OGT – UDP-N-acetylglucosamine--peptide N-acetylglucosaminyltransferase 110 kDa subunit, Sus scrofa [Q27HV0]

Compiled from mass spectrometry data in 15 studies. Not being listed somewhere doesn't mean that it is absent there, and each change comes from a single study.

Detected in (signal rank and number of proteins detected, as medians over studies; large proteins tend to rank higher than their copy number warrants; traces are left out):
• caudate nucleus | #200 of 5100 (1 study)
• cerebral cortex | #640 of 4600 (1 study)
• granulosa cells | #920 of 3700 (2 studies, 670 to 1200)
• left atrium | #1500 of 5200 (1 study)
• right atrium | #1500 of 5200 (1 study)
• peripheral blood mononuclear cells | #1100 of 2800 (1 study)
• pancreatic ductal organoids | #2000 of 8300 (1 study)
• endometrium | #1700 of 5100 (1 study)
• left ventricle | #1700 of 5000 (1 study)
• right ventricle | #1700 of 5000 (1 study)
• pituitary gland | #2200 of 6400 (1 study)
• anterior pituitary cells | #2200 of 6400 (1 study)
• cecum | #1700 of 3500 (1 study)
• distal colon | #1700 of 3200 (1 study)
• heart left ventricle | #1800 of 3500 (1 study)
• pancreas | #2600 of 6500 (2 studies)
• lung | #2600 of 6100 (1 study)
• proximal colon | #2100 of 3500 (1 study)
• liver | #2700 of 5600 (1 study)